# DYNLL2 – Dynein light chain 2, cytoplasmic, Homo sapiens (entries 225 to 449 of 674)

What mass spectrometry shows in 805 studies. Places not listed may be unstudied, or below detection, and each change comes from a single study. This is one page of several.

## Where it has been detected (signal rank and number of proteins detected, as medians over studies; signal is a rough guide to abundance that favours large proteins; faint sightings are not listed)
- microglia [#1800 of 7200 (1 study)]
- Caco-2 cells [#1500 of 4900 (4 studies, 520 to 3200)]
- cartilage chondrocytes [#1200 of 3100 (1 study)]
- T cells [#1300 of 3300 (4 studies, 560 to 3000)]
- iPSC-derived neural stem cells [#850 of 1500 (1 study)]
- Jurkat cells [#1700 of 5900 (14 studies, middle half 1100 to 2800)]
- HT-1080 cells [#1600 of 5000 (3 studies, 310 to 4400)]
- CD8+ CAR-T cells [#1800 of 6400 (1 study)]
- lung tumor [#1500 of 4700 (5 studies, 1100 to 2300)]
- iPSC-derived cortical neurons [#1700 of 5500 (2 studies, 590 to 2700)]
- iPS cells [#1800 of 6600 (2 studies, 1700 to 1900)]
- epidermal keratinocytes [#780 of 1200 (1 study)]
- MDA-MB-231 cells [#1600 of 5200 (20 studies, middle half 1300 to 2700)]
- C3A cells [#1300 of 3400 (1 study)]
- NCI-H292 cells [#1700 of 6000 (1 study)]
- synovial fibroblasts [#1800 of 6000 (1 study)]
- kidney cortex [#1600 of 4600 (2 studies, 1000 to 2100)]
- fibroblasts (Homo sapiens with Murine respirovirus) [#1900 of 7300 (1 study)]
- pancreas [#1700 of 5400 (4 studies, 700 to 2700)]
- SW620 cells [#1400 of 3500 (3 studies, 520 to 3700)]
- cerebrospinal fluid [#810 of 1200 (5 studies, 540 to 900)]
- HCT116 cells [#1700 of 5700 (29 studies, middle half 1100 to 2000)]
- type 1 skeletal muscle fibers [#1000 of 1900 (1 study)]
- OCI cells [#1200 of 2900 (1 study)]
- coronary artery endothelial cells [#1100 of 2100 (1 study)]
- neuroblastoma cells [#1400 of 3800 (1 study)]
- fibroblasts [#1900 of 6800 (5 studies, 1400 to 2300)]
- choroid plexus organoids [#1900 of 6300 (1 study)]
- SK-MEL-239 cells [#1600 of 4700 (1 study)]
- DLD-1 cells [#1600 of 4600 (7 studies, 640 to 4200)]
- intestine [#1100 of 2200 (1 study)]
- MDA-MB-468 cells [#1800 of 5600 (3 studies, 1500 to 3100)]
- type 2 skeletal muscle fibers [#1000 of 1900 (1 study)]
- skin [#1400 of 3400 (5 studies, 450 to 1600)]
- SK-MEL-28 cells [#2500 of 11000 (1 study)]
- OKF6/TERT1 cells [#1500 of 4100 (1 study)]
- prefrontal cortex [#970 of 1600 (3 studies, 350 to 1300)]
- bone marrow mesenchymal stromal cells [#1700 of 4800 (2 studies, 1100 to 2300)]
- prostate cancer cells [#2200 of 8400 (2 studies, 2000 to 2400)]
- BEAS-2B cells [#1200 of 2600 (1 study)]
- LUHMES cells [#1700 of 4700 (2 studies, 970 to 2400)]
- RD cells [#2100 of 7700 (2 studies, 1700 to 2600)]
- OMM2.5 cells [#1400 of 3400 (1 study)]
- platelets [#1300 of 2800 (4 studies, 700 to 2200)]
- THP-1 macrophages (Homo sapiens with Vaccinia virus) [#2100 of 7200 (1 study)]
- T-ALL cells [#1100 of 2100 (1 study)]
- premotor cortex [#1500 of 3700 (1 study)]
- tear fluid [#1400 of 3200 (2 studies, 980 to 1900)]
- tubulointerstitium [#900 of 1300 (1 study)]
- mature monocyte-derived dendritic cells (Homo sapiens with human herpesvirus 1) [#1500 of 3800 (1 study)]
- U1 cells (Homo sapiens with Human immunodeficiency virus 1) [#2000 of 6400 (1 study)]
- glioblastoma cells [#1700 of 4700 (2 studies, 370 to 3100)]
- Tig120 fibroblasts [#1500 of 3500 (1 study)]
- stem cell-derived cardiomyocyte aggregates [#1600 of 4000 (1 study)]
- A431/CCKBR cells [#1500 of 3500 (1 study)]
- SW480 cells [#2300 of 7900 (3 studies, 1100 to 4100)]
- OVCAR-3 cells [#2200 of 7300 (3 studies, 310 to 2200)]
- placental villi [#1500 of 3200 (1 study)]
- PANC-1 cells [#2300 of 8200 (2 studies, 2100 to 2500)]
- astrocytes [#1600 of 4000 (2 studies, 550 to 2700)]
- HepG2 cells [#2100 of 6400 (12 studies, middle half 1300 to 2500)]
- HGEK-16 gingival keratinocytes (Homo sapiens with Aggregatibacter actinomycetemcomitans) [#1500 of 3300 (1 study)]
- NALM-6 cells [#2300 of 8100 (1 study)]
- NBL-S cells [#1600 of 3900 (1 study)]
- iPSC-derived neural cells [#2400 of 8300 (1 study)]
- COR-L24 cells [#2400 of 8500 (1 study)]
- HGEK-16 gingival keratinocytes (Homo sapiens with Aggregatibacter aphrophilus) [#1500 of 3300 (1 study)]
- epidermis of skin equivalent [#1600 of 3700 (1 study)]
- adipose-derived stem cells [#1500 of 3100 (1 study)]
- K029A cells [#2100 of 6600 (1 study)]
- Ramos cells [#2000 of 5500 (4 studies, 680 to 3000)]
- colon mucosa [#1500 of 3100 (2 studies, 1100 to 1900)]
- HGEK-16 gingival keratinocytes (Homo sapiens with Aggregatibacter aphrophilus with Aggregatibacter actinomycetemcomitans) [#1500 of 3300 (1 study)]
- ChiPS4 cells [#1700 of 3900 (1 study)]
- monocyte-derived macrophages [#2000 of 5700 (5 studies, 1300 to 3100)]
- T47D cells [#1900 of 5200 (6 studies, 740 to 3000)]
- mature monocyte-derived dendritic cells [#1700 of 3800 (1 study)]
- A431 cells [#1800 of 4400 (3 studies, 820 to 3400)]
- HL-60 cells [#2000 of 5600 (2 studies, 1800 to 2200)]
- U251 cells [#2100 of 5700 (2 studies, 620 to 3500)]
- iPSC-derived astrocytes (Homo sapiens with JC polyomavirus) [#2400 of 7600 (1 study)]
- monocyte-derived mature dendritic cells (Homo sapiens with Human alphaherpesvirus 1) [#1700 of 3900 (1 study)]
- mature monocyte-derived dendritic cells (Homo sapiens with human herpesvirus 2) [#1700 of 3800 (1 study)]
- monocyte-derived mature dendritic cells [#1700 of 3900 (1 study)]
- Ishikawa cells [#2300 of 6800 (1 study)]
- fibroblasts (Homo sapiens with human cytomegalovirus) [#2200 of 6600 (1 study)]
- pericytes (Homo sapiens with Human immunodeficiency virus 1 with Severe acute respiratory syndrome coronavirus 2) [#2200 of 6500 (1 study)]
- monocyte-derived mature dendritic cells (Homo sapiens with Human alphaherpesvirus 2) [#1700 of 3900 (1 study)]
- 1321N1 cells [#2900 of 11000 (1 study)]
- melanoma cells [#2200 of 6100 (2 studies, 1800 to 2600)]
- temporal artery [#1800 of 4200 (1 study)]
- pericytes (Homo sapiens with Severe acute respiratory syndrome coronavirus 2) [#2300 of 6500 (1 study)]
- WM239A cells [#2400 of 7200 (1 study)]
- A549 cells [#2200 of 6200 (12 studies, middle half 1400 to 3200)]
- SK-N-BE(2) cells [#2300 of 6600 (2 studies, 2000 to 2500)]
- HEK293 cells [#2300 of 6500 (28 studies, middle half 1600 to 3200)]
- motor cortex [#1600 of 3000 (1 study)]
- HFFF-TERT fibroblasts (Homo sapiens with Vaccinia virus) [#2400 of 6900 (2 studies, 2100 to 2600)]
- A549-ACE2 cells (Homo sapiens with Severe acute respiratory syndrome coronavirus 2) [#2000 of 4800 (1 study)]
- breast cell lines [#1400 of 2300 (1 study)]
- MelJuSo cells [#2300 of 6700 (1 study)]
- pancreatic neuroendocrine neoplasm [#2400 of 7000 (1 study)]
- astrocytes (Homo sapiens with Human immunodeficiency virus 1 with Severe acute respiratory syndrome coronavirus 2) [#2100 of 5600 (1 study)]
- Caki-1 cells [#1700 of 3400 (1 study)]
- astrocytes (Homo sapiens with Severe acute respiratory syndrome coronavirus 2) [#2100 of 5600 (1 study)]
- pancreatic duct-like organoids [#1900 of 4200 (1 study)]
- neutrophils [#1500 of 2700 (2 studies, 1300 to 1600)]
- HFFF-TERT fibroblasts [#2400 of 6900 (2 studies, 2100 to 2600)]
- coronary artery smooth muscle cells [#1800 of 3800 (1 study)]
- MM.1S cells [#2200 of 5700 (4 studies, 1400 to 5600)]
- HGEK-16 gingival keratinocytes [#1600 of 3100 (1 study)]
- meningioma [#1300 of 2100 (1 study)]
- BxPC-3 cells [#1700 of 3400 (1 study)]
- LNCaP cells [#2300 of 6100 (4 studies, 500 to 2900)]
- peripheral blood leukocytes [#1900 of 4100 (1 study)]
- CD8+ T cells [#1500 of 2600 (1 study)]
- ovarian carcinoma [#2000 of 4400 (1 study)]
- NB1 cells [#2700 of 8300 (2 studies, 2200 to 3200)]
- CFPAC-1 cells [#1400 of 2100 (1 study)]
- WPMY-1 cells [#1700 of 3100 (1 study)]
- H441 cells [#2200 of 5500 (2 studies, 590 to 3900)]
- A549-ACE2 cells (Homo sapiens with Severe acute respiratory syndrome-related coronavirus) [#2100 of 4800 (1 study)]
- glioblastoma tumor [#1700 of 3100 (1 study)]
- HUVEC [#2600 of 7500 (4 studies, 1800 to 5400)]
- SNU-387 cells [#2400 of 6300 (2 studies, 2100 to 2800)]
- placental villi (Homo sapiens with Zika virus) [#1700 of 3200 (1 study)]
- meninges [#1500 of 2400 (1 study)]
- KBM-7 cells [#2700 of 7500 (1 study)]
- U-87 MG cells [#1700 of 3000 (1 study)]
- A549-ACE2 cells [#2000 of 4300 (1 study)]
- iPSC-derived neuronal cells [#2700 of 7600 (1 study)]
- ascending colon [#1500 of 2300 (1 study)]
- SK-N-BE(2) cells (Homo sapiens with Human alphaherpesvirus 3) [#2300 of 5600 (1 study)]
- pericytes [#2500 of 6500 (1 study)]
- blood platelets [#1900 of 3700 (2 studies)]
- SK-OV-3 cells [#2000 of 3900 (1 study)]
- KM12 cells [#2100 of 4300 (1 study)]
- SH-SY5Y cells [#2700 of 7300 (12 studies, middle half 1800 to 3700)]
- bone marrow mesenchymal progenitor cells [#1900 of 3500 (1 study)]
- bone marrow plasma cells [#2000 of 3900 (1 study)]
- NLF cells [#1900 of 3600 (1 study)]
- HAP1 cells [#2700 of 7100 (7 studies, 1200 to 4800)]
- occipital artery [#2100 of 4200 (1 study)]
- A375 cells [#2600 of 6700 (6 studies, 2200 to 3700)]
- circulating osteoprogenitor cells [#1700 of 2900 (1 study)]
- SK-N-SH cells [#1900 of 3300 (1 study)]
- synovial membrane [#2700 of 7000 (1 study)]
- medulloblastoma [#2900 of 8200 (1 study)]
- BT40 cells [#2200 of 4600 (1 study)]
- WM-266-4 cells [#1600 of 2500 (1 study)]
- CD4+ T cells [#2300 of 5200 (2 studies, 1200 to 3500)]
- RH36 cells [#2100 of 4300 (1 study)]
- medulloblastoma tumor [#3000 of 8300 (1 study)]
- low-density neutrophils [#1900 of 3200 (1 study)]
- N/TERT-1 keratinocytes [#2700 of 6900 (1 study)]
- TT cells [#3000 of 8100 (1 study)]
- SK-N-SH cells (Homo sapiens with West Nile virus) [#1900 of 3200 (1 study)]
- peripheral blood mononuclear cells [#2600 of 6100 (2 studies)]
- SK-N-SH cells (Homo sapiens with Japanese encephalitis virus) [#1900 of 3200 (1 study)]
- ACHN cells [#2000 of 3400 (1 study)]
- KMS-34 cells [#2300 of 4700 (1 study)]
- KGN cells [#2200 of 4100 (1 study)]
- Huh7 cells (Homo sapiens with SARS coronavirus) [#2700 of 6500 (1 study)]
- ovarian clear cell carcinoma cells [#2600 of 6100 (1 study)]
- BE(2)-C cells [#2000 of 3500 (1 study)]
- fibroblasts (Homo sapiens with Human betaherpesvirus 5) [#2800 of 6900 (1 study)]
- midbrain organoids [#2300 of 4400 (2 studies, 1700 to 2900)]
- TIG-3 cells [#2800 of 6700 (1 study)]
- Huh7 cells [#3100 of 8200 (5 studies, 490 to 6000)]
- monocytes [#2000 of 3400 (2 studies, 1500 to 2500)]
- THP-1 macrophages [#2700 of 6000 (2 studies, 2300 to 3000)]
- pancreatic islets [#2200 of 4100 (2 studies, 1300 to 3100)]
- colorectal tumor [#2200 of 4000 (3 studies, 680 to 2500)]
- Caco-2 cells (Homo sapiens with Severe acute respiratory syndrome coronavirus 2) [#2400 of 4900 (3 studies, 1800 to 3300)]
- LS180 cells [#3600 of 11000 (1 study)]
- gastric cancer cell lines [#3000 of 7500 (1 study)]
- CD34+ hematopoietic stem/progenitor cells [#2900 of 7000 (1 study)]
- MRC-5 cells [#2700 of 5900 (1 study)]
- AGS cells [#2600 of 5300 (3 studies, 2400 to 3000)]
- HEK293T cells [#2700 of 6000 (16 studies, middle half 1200 to 3300)]
- BT-549 cells [#3000 of 7200 (2 studies, 2200 to 3800)]
- MRC-5 cells (Homo sapiens with Simian adenovirus Y25 with Severe acute respiratory syndrome coronavirus 2) [#2700 of 5900 (1 study)]
- SW1990 cells [#3000 of 7000 (1 study)]
- SU.86.86 cells [#3200 of 7900 (1 study)]
- glioblastoma stem cells [#2100 of 3400 (1 study)]
- hepatic progenitor cells [#2100 of 3400 (1 study)]
- A549 cells (Homo sapiens with Severe acute respiratory syndrome coronavirus 2) [#2800 of 6000 (2 studies, 2500 to 3100)]
- OVCAR-8 cells [#2900 of 6600 (1 study)]
- meibomian gland carcinoma cells [#2200 of 3800 (1 study)]
- skin tumor [#2900 of 6500 (1 study)]
- RC-K8 cells [#3200 of 7800 (1 study)]
- RKO cells [#2700 of 5600 (4 studies, 2200 to 4300)]
- OCI-Ly1 cells [#3300 of 7900 (1 study)]
- Huh7 cells (Homo sapiens with Severe acute respiratory syndrome coronavirus 2) [#2400 of 4200 (1 study)]
- endothelial colony forming cells [#3400 of 8300 (1 study)]
- esophagus [#2900 of 6000 (1 study)]
- renal proximal tubular epithelial cells (Homo sapiens with BK polyomavirus) [#3200 of 7500 (1 study)]
- PEO1 cells [#3000 of 6300 (1 study)]
- intestinal organoid monolayers (Homo sapiens with microbial community) [#3000 of 6300 (1 study)]
- renal proximal tubular epithelial cells [#3300 of 7500 (1 study)]
- Kasumi-1 cells [#2500 of 4300 (2 studies, 2300 to 2600)]
- ARPE-19 cells [#3100 of 6600 (2 studies, 2100 to 4100)]
- mesangial cells [#3200 of 6800 (1 study)]
- intestinal epithelial cell monolayers [#2900 of 5500 (1 study)]
- SUM159PT cells [#3000 of 6000 (4 studies, 1400 to 3800)]
- blood neutrophils [#2500 of 4100 (4 studies, 930 to 3000)]
- foreskin fibroblasts [#2700 of 4800 (1 study)]
- MCF7 and T47D cells [#3400 of 7400 (1 study)]
- BT-20 cells [#3500 of 8100 (1 study)]
- MIA PaCa-2 cells [#3100 of 6100 (5 studies, 460 to 4300)]
- K562 cells [#3000 of 5700 (15 studies, middle half 1700 to 3300)]
- Panc 10.05 cells [#2900 of 5500 (1 study)]
- HFFF-TERT fibroblasts (Homo sapiens with Human betaherpesvirus 5) [#3300 of 7000 (2 studies, 2900 to 3700)]
- OECM-1 cells [#3300 of 6700 (1 study)]
- SKOV3-IP1 cells [#3200 of 6300 (1 study)]
- A673 cells [#3200 of 6300 (1 study)]
- ECRF24 cells [#2300 of 3300 (1 study)]
- NCI-H1650 cells [#2300 of 3300 (1 study)]
- imBMEP-A cells [#2400 of 3500 (1 study)]
- HSMM-C3 cells [#2600 of 4100 (1 study)]
- iPSC-derived cardiomyocyte differentiation culture [#2700 of 4400 (1 study)]
- Huh7 cells (Homo sapiens with MERS coronavirus) [#3400 of 6900 (1 study)]
- tumor [#3200 of 6200 (1 study)]
- bronchial epithelial cells [#2500 of 3700 (1 study)]
- urothelial cells (Homo sapiens with BK polyomavirus) [#3600 of 7500 (1 study)]